## CerP 33:1

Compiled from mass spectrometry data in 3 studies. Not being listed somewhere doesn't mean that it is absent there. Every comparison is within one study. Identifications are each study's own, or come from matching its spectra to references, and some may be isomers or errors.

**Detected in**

pancreatic cyst fluid (Homo sapiens) | 1 study
blood plasma (Homo sapiens) | 1 study
kidney (Mus musculus) | 1 study